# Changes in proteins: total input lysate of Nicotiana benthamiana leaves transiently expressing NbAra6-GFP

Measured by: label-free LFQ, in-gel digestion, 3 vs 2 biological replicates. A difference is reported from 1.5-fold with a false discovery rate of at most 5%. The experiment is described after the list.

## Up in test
NbD027424.1, basic form of pathogenesis-related protein 1 (XP_009788195.1) — 59×, 3/3 agree
NbD043268.1, probable linoleate 9S-lipoxygenase 5 isoform X1 (XP_016445061.1) — 46×, 3/3 agree
NbD034597.1, patatin-like protein 2 (XP_019259825.1) — 44×, 3/3 agree
NbD026293.1, lignin-forming anionic peroxidase (XP_016472236.1) — 30×, 3/3 agree
NbD032830.1, lipoxygenase homology domain-containing protein 1-like (XP_016506899.1) — 24×, 3/3 agree
NbD029904.1, alpha-dioxygenase 1-like (XP_016485711.1) — 17×, 3/3 agree
NbD032831.1, lipoxygenase homology domain-containing protein 1-like (XP_016506888.1) — 14×, 3/3 agree
NbD011471.1, probable linoleate 9S-lipoxygenase 5 (XP_019230725.1) — 12×, 3/3 agree
NbD040531.1, proteinase inhibitor type-2 (XP_019235327.1) — 10×, 3/3 agree
NbD036673.1, miraculin-like (XP_016451306.1) — 9×, 3/3 agree
NbD030668.1, 9-divinyl ether synthase (XP_016478324.1) — 6.9×, 3/3 agree
NbD026291.1, lignin-forming anionic peroxidase-like (XP_016452683.1) — 6.6×, 3/3 agree
NbD022838.1, basic 7S globulin-like (XP_019253658.1) — 5.3×, 3/3 agree
NbD047042.1, putative endo-1,3(4)-beta-glucanase 2 (XP_009767364.1) — 4.3×, 3/3 agree

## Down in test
NbD003109.1, benzyl alcohol O-benzoyltransferase (XP_019232224.1) — 7.8×, 3/3 agree

What differed: Phytophthora infestans infection vs uninfected. Leaves of Nicotiana benthamiana transiently expressing the endosome marker NbAra6-GFP were either drop-inoculated with the late blight pathogen Phytophthora infestans and harvested 3 to 4 days later, or left uninfected. Total leaf lysates were compared by label-free mass spectrometry. P. infestans is a hemibiotrophic oomycete that feeds from living host cells through haustoria before killing tissue. Only host proteins were searched.

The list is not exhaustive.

The largest increase is pathogenesis-related protein 1, and other classic defence proteins also rise: proteinase inhibitor type-2, peroxidases and a beta-glucanase. Several oxylipin enzymes rise together, namely 9S-lipoxygenases and 9-divinyl ether synthase of the 9-lipoxygenase branch, a pathway known to respond to Phytophthora in Solanaceae, and alpha-dioxygenase 1. Benzyl alcohol O-benzoyltransferase, involved in benzenoid volatile synthesis, falls.